== PF3D7_0602000, Zinc finger protein, putative, Plasmodium falciparum ==

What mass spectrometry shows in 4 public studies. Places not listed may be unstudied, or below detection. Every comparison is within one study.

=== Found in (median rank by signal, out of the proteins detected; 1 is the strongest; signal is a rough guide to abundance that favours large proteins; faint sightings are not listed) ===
• gametocytes  no. 880 of 4300 (1 study)
• cultured cells  no. 970 of 4100 (1 study)
• stage V gametocytes  no. 1100 of 2300 (1 study)

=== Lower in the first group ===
• Plasmodium falciparum gametocytes in cultured human red blood cells | GD1 knockout vs wild type, day 3 | 2.5x (n=5)
• Plasmodium falciparum gametocytes in cultured human red blood cells | GD1 knockout vs wild type, day 5 | 5.1x (n=5)

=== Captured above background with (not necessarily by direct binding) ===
• streptavidin pull-downs from Plasmodium falciparum NF54 gametocytes | Md1-TurboID with biotin vs untagged wild type | 30x (n=3)
• streptavidin pull-downs from Plasmodium falciparum NF54 gametocytes | Md1-TurboID with biotin vs Md1-TurboID without biotin | 3.1x (n=3)
• streptavidin pull-downs from Plasmodium falciparum 3D7-iGP stage III gametocytes grown in human erythrocytes | SPM3-BirA*-GFP pull-down vs parental control pull-down | 2x (n=3)